Proteins in serum from women with healthy pregnancies after removal of the most abundant proteins

Serum from women with healthy pregnancies served as the control material in a search for blood markers of preeclampsia, a pregnancy disorder marked by new-onset high blood pressure. Equal amounts of protein from the women were combined, and the twelve most abundant serum proteins, including albumin, immunoglobulins, transferrin, alpha-2-macroglobulin and apolipoprotein A-I, were removed with an antibody spin column. The remaining proteins were digested, labelled with isobaric tags and measured by mass spectrometry after peptide fractionation.

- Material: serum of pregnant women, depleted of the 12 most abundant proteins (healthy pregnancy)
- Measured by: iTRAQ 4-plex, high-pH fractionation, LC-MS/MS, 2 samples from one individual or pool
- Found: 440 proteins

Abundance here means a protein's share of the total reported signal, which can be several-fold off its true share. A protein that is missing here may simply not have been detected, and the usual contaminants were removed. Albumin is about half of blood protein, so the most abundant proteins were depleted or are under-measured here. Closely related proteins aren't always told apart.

Rank,Gene,Amount (%)
1,C3,7.2
2,PLG,5.4
3,APOB,4.8
4,C4A,3.8
5,C1R,2.8
6,CFH,2.6
7,APOA1,2.5
8,TF,2.1
9,FN1,2.1
10,CP,2
11,ALB,1.9
12,C5,1.7
13,C4BPA,1.7
14,CFB,1.7
15,VTN,1.6
16,GC,1.5
17,PZP,1.3
18,SERPINF2,1.3
19,HPX,1.3
20,A2M,1.1
21,APOA4,1.1
22,CFP,1.1
23,ITIH2,1
24,KNG1,0.95
25,F2,0.9
26,MST1,0.89
27,ITIH4,0.83
28,HP,0.81
29,C6,0.69
30,SERPINC1,0.68
31,SERPINA1,0.67
32,ITIH1,0.66
33,CFI,0.66
34,SERPINA3,0.64
35,AFM,0.62
36,SERPINF1,0.62
37,APOH,0.61
38,APCS,0.61
39,KLKB1,0.61
40,C2,0.6
41,VWF,0.58
42,FBLN1,0.58
43,C7,0.56
44,MBL2,0.55
45,SERPING1,0.54
46,ATRN,0.54
47,IGHG1,0.51
48,FCGBP,0.49
49,C9,0.47
50,CLU,0.43
51,C8B,0.43
52,F5,0.42
53,LPA,0.41
54,AMBP,0.41
55,AZGP1,0.4
56,PF4/PF4V1,0.4
57,IGHM,0.4
58,HRG,0.4
59,IGFBP5,0.39
60,A1BG,0.39
61,C1S,0.39
62,SERPIND1,0.37
63,HABP2,0.35
64,APOD,0.34
65,PROS1,0.33
66,CFHR2,0.33
67,F13B,0.33
68,APOE,0.31
69,ITIH3,0.3
70,LGALS3BP,0.3
71,PAPPA,0.29
72,C8G,0.27
73,CNDP1,0.27
74,LRG1,0.27
75,GPLD1,0.27
76,PSG1,0.27
77,THBS1,0.26
78,ECM1,0.26
79,IGFALS,0.26
80,PON1,0.26
81,AGT,0.26
82,C8A,0.26
83,GSN,0.25
84,MASP1,0.24
85,LUM,0.24
86,FETUB,0.23
87,FCN3,0.22
88,F9,0.22
89,SERPINA4,0.22
90,IGLL5/IGLC1,0.21
91,C1QB,0.21
92,AHSG,0.2
93,IGHA2,0.19
94,SERPINA6,0.18
95,CLEC3B,0.18
96,SAA1,0.17
97,CRP,0.17
98,F10,0.17
99,CA1,0.17
100,FGA,0.17
101,ORM2,0.17
102,F11,0.17
103,IGHG4,0.16
104,APOC2,0.16
105,MASP2,0.16
106,SHBG,0.16
107,APOA2,0.15
108,COL6A3,0.15
109,C4B,0.15
110,HSPA5,0.15
111,SERPINA7,0.15
112,PLA2G7,0.14
113,APOL1,0.14
114,CD5L,0.14
115,GPX3,0.14
116,F12,0.14
117,TFRC,0.14
118,PSG4,0.14
119,IGLC3/IGLC2/IGLC6/…,0.14
120,HGFAC,0.14
121,HSPG2,0.13
122,PRG4,0.13
123,CPN2,0.13
124,C1QC,0.13
125,IGFBP3,0.13
126,BCHE,0.13
127,PIGR,0.13
128,ANPEP,0.12
129,RBP4,0.12
130,QSOX1,0.12
131,PGLYRP2,0.12
132,LCAT,0.12
133,SERPINA10,0.12
134,TGFBI,0.12
135,LRP1,0.11
136,APOC3,0.11
137,CD163,0.11
138,ENPP2,0.11
139,ADAM12,0.11
140,PPBP,0.11
141,PROC,0.1
142,C1RL,0.1
143,CPB2,0.1
144,CPN1,0.1
145,MRC1,0.1
146,IGHG3,0.099
147,IGHA1,0.099
148,C4BPB,0.098
149,HBB,0.094
150,DPP4,0.094
151,FCN2,0.094
152,EFEMP1,0.094
153,PSG9,0.091
154,IGKC,0.089
155,TTR,0.088
156,VCL,0.087
157,APOC1,0.087
158,PROZ,0.086
159,LCP1,0.085
160,TNXB,0.082
161,APOM,0.081
162,VCAM1,0.08
163,AOC1,0.079
164,BTD,0.078
165,CAT,0.078
166,CSH2/CSH1/GH1,0.077
167,HSPA8/HSPA2,0.077
168,HBA1,0.076
169,P0DOX7,0.075
170,THBS4,0.073
171,APOC4,0.071
172,IGF2R,0.07
173,CAMP,0.068
174,DBH,0.067
175,ACTG1/ACTB,0.067
176,PCYOX1,0.067
177,MDH1,0.067
178,CST3,0.064
179,MMRN1,0.064
180,CFHR5,0.063
181,FBN1,0.063
182,LTF,0.061
183,NOTUM,0.061
184,SVEP1,0.061
185,CRISP3,0.06
186,LBP,0.06
187,PON3,0.059
188,IGKV2-29/IGKV2D-29/IGKV2D-26/…,0.058
189,FUCA1,0.058
190,PRG2,0.057
191,ANGPTL3,0.057
192,LNPEP,0.055
193,COLEC11,0.055
194,IGHV5-10-1,0.055
195,CNTN1,0.054
196,CA2,0.054
197,PI16,0.054
198,IGHV1-3/IGHV1-8/IGHV1-46,0.053
199,MINPP1,0.053
200,CD14,0.051
201,LAMB1,0.051
202,IGHV3-7,0.051
203,GAPDH,0.05
204,IL1RAP,0.05
205,IGLV3-9,0.049
206,ADGRG6,0.047
207,PSAP,0.047
208,MMP2,0.046
209,MAN2A1,0.045
210,FLT4,0.045
211,LYPD3,0.045
212,APMAP,0.044
213,MEGF8,0.044
214,LALBA,0.044
215,PRDX2,0.043
216,SAA4,0.043
217,PTGDS,0.043
218,SERPINA5,0.043
219,AOC3/AOC2,0.042
220,PTPRJ,0.041
221,JCHAIN,0.041
222,ALCAM,0.041
223,GP5,0.041
224,IGLV8-61,0.041
225,TXN,0.039
226,GGH,0.039
227,MSN/RDX/EZR,0.039
228,CYCS,0.038
229,DPEP2,0.038
230,IGLV3-10/IGLV3-25,0.038
231,ADAMTS13,0.038
232,SELENOP,0.038
233,S100A4,0.038
234,GRN,0.037
235,COL18A1,0.037
236,S100A9,0.037
237,CR2,0.036
238,IGHV4-38-2/IGHV4-30-4/IGHV4-61/…,0.036
239,CHL1,0.035
240,PEPD,0.035
241,ALDOB,0.035
242,PCOLCE,0.035
243,GSS,0.035
244,APP,0.035
245,MAN1A1,0.035
246,F7,0.035
247,NID1,0.034
248,IGHD,0.034
249,CFHR4,0.034
250,GP1BA,0.034
251,IGHV3-30-5/IGHV3-30/IGHV3-23,0.034
252,FCGR3A/FCGR3B,0.034
253,OAF,0.034
254,TPI1,0.033
255,MCAM,0.033
256,IGHG2,0.033
257,CTSD,0.032
258,IGFBP4,0.032
259,NCAM1,0.031
260,LTBP1,0.031
261,ENG,0.031
262,ICAM1,0.031
263,ATP5F1B,0.03
264,ADIPOQ,0.03
265,B2M,0.03
266,CDH5,0.03
267,COMP,0.03
268,CFD,0.029
269,ANG,0.029
270,FUCA2,0.029
271,CFHR3,0.028
272,FAM3C,0.028
273,ORM1,0.028
274,LAMP2,0.028
275,SPARC,0.028
276,HPR,0.028
277,SERPINA11,0.028
278,SEMA4B,0.028
279,NRCAM,0.027
280,ALDOA,0.027
281,P4HB,0.027
282,IGKV4-1,0.027
283,RNASE4,0.027
284,ENO1,0.027
285,HSP90B1,0.026
286,LGALS1,0.026
287,IGF1,0.026
288,CETP,0.026
289,NME2/NME2P1/NME1,0.026
290,NOTCH2,0.025
291,COL1A1,0.025
292,LDHB,0.025
293,CGB3/CGB7/CGB2/…,0.025
294,PDIA3,0.025
295,PSG3,0.024
296,MET,0.024
297,CDH6,0.024
298,CADM1,0.024
299,CSF1R,0.024
300,BLMH,0.024
301,LMAN2,0.023
302,PCSK9,0.023
303,LYZ,0.023
304,COLEC10,0.022
305,RARRES2,0.022
306,IGFBP2,0.022
307,SPP2,0.022
308,RNASE1,0.021
309,PLTP,0.021
310,IGLV3-19,0.021
311,GOLM1,0.021
312,PAPPA2,0.021
313,CDH13,0.021
314,GNPTG,0.021
315,POSTN,0.02
316,ABI3BP,0.02
317,LCN2,0.02
318,LYVE1,0.02
319,ADAMTSL2,0.02
320,APOF,0.02
321,LAMA2,0.02
322,LDHA,0.02
323,NOTCH3,0.02
324,CD55,0.019
325,MMP9,0.019
326,OLFM1,0.019
327,PRKCSH,0.019
328,AFP,0.019
329,CALR,0.019
330,H6PD,0.018
331,TNC,0.018
332,FBN2,0.018
333,H4C1,0.018
334,IGLV2-18,0.018
335,IGFBP1,0.018
336,SH3BGRL3,0.017
337,IGF2,0.017
338,ADGRF5,0.017
339,NCAM2,0.017
340,S100A8,0.017
341,FSTL3,0.016
342,SPON2,0.016
343,CDH2,0.016
344,REG1A/REG1B,0.016
345,CRHBP,0.015
346,PVR,0.015
347,ATF6B,0.015
348,SSC5D,0.015
349,SLPI,0.015
350,HYAL1,0.015
351,SELL,0.015
352,ACY1,0.015
353,IGHV6-1,0.015
354,FAH,0.014
355,BLVRB,0.014
356,FGB,0.014
357,LILRA3/LILRA1/LILRB1,0.014
358,INHBC,0.014
359,CTBS,0.014
360,PEBP1,0.014
361,ISM2,0.013
362,PSG6,0.013
363,DMKN,0.013
364,HLA-A/HLA-H,0.013
365,PTPRG,0.013
366,TKT,0.012
367,ITGB1,0.012
368,FLNA,0.012
369,GOT1,0.012
370,EPHA1,0.012
371,VASN,0.012
372,PSG2,0.011
373,CRELD1,0.011
374,APOA5,0.011
375,IGLV1-47/IGLV1-44,0.011
376,PSG11,0.011
377,F13A1,0.01
378,HEXB,0.01
379,IGFBP7,0.0099
380,SPINT1,0.0099
381,ENPEP,0.0099
382,AMY2B/AMY2A,0.0098
383,SLC3A2,0.0097
384,PLXDC2,0.0092
385,ICAM3,0.0092
386,NRP1,0.0088
387,CDHR5,0.0088
388,ERAP2,0.0088
389,SERPINE1,0.0087
390,BMP1/TLL2,0.0086
391,ERVMER34-1,0.0086
392,TIMP1,0.0086
393,CD109,0.0084
394,COL3A1,0.0081
395,NAGLU,0.0079
396,FGG,0.0079
397,PROCR,0.0078
398,PLXNB2,0.0078
399,SEMA7A,0.0077
400,VSIG4,0.0077
401,ADAMTSL4,0.0076
402,COL6A1,0.0075
403,LAMC1,0.0074
404,ACO2,0.0071
405,CRTAC1,0.0071
406,ISLR,0.0069
407,GLIPR2,0.0067
408,CBLN4,0.0066
409,CACNA2D1,0.0065
410,LTA4H,0.0064
411,ADA2,0.0063
412,IL6ST,0.0062
413,CDH1,0.0058
414,PPIA,0.0057
415,SPINK1,0.0057
416,FLT1,0.0055
417,HBD,0.0051
418,FAP,0.0049
419,SPARCL1,0.0048
420,EBI3,0.0048
421,CKM,0.0048
422,FABP3,0.0047
423,FSTL1,0.0046
424,CD59,0.0044
425,CTSZ,0.0044
426,PRDX1,0.0042
427,YIPF3,0.0042
428,IGLV1-51,0.004
429,CES1/CES1P1,0.004
430,RNH1,0.0032
431,HSPA6/HSPA7,0.0029
432,EGFR,0.0029
433,NPC2,0.0029
434,PTPRF/PTPRD,0.0029
435,MYL3,0.0027
436,CD93,0.0025
437,GSTO1,0.0025
438,PGK1,0.0021
439,OIT3,0.0021
440,MARCO,0.0011

Complement components, plasminogen and apolipoprotein B-100 lead the list, alongside other liver-made plasma proteins involved in coagulation, protease inhibition and lipid transport. Albumin, transferrin, haptoglobin and apolipoprotein A-I still appear despite depletion, so their ranks reflect incomplete removal and not their true plasma levels. Pregnancy zone protein, which rises strongly in maternal blood during pregnancy, ranks among the more abundant proteins detected. Values are each protein's share of the total signal, not absolute amounts, and the two replicates are technical repeats of one pooled sample rather than separate women.